**Kifc2 Kinesin-like protein KIFC2, Mus musculus [O08672]**

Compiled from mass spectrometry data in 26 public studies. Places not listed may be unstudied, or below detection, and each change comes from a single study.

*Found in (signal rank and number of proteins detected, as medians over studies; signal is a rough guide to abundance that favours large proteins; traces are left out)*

* cerebral cortex | #3000 of 6500 (4 studies, 2200 to 4600)
* brain | #3700 of 6100 (9 studies, middle half 3500 to 4800)
* striatum | #4100 of 6500 (3 studies, 3600 to 4100)
* cortex | #4200 of 6700 (1 study)
* prefrontal cortex | #4200 of 6200 (1 study)
* hippocampus | #4500 of 7100 (6 studies, 2700 to 4800)
* cortical neurons | #5000 of 8600 (1 study)
* retina | #5000 of 7700 (1 study)
* thalamus | #5500 of 8800 (1 study)
* hippocampal neurons | #5600 of 8000 (1 study)

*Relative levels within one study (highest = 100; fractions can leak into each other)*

* hippocampus 100, frontal cortex 86, septum 78, olfactory bulb 72, down to cerebellum 37

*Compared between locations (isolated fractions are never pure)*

* cerebellum vs frontal cortex — Mus musculus — 2.1x lower (n=8)

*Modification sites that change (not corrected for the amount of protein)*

* S643 phosphorylation (O08672): high KCl (56 mM, 5 min) vs low KCl (5.6 mM, 5 min) — cultured hippocampal neurons from mouse embryos (DIV21) — 1.7x lower (n=4)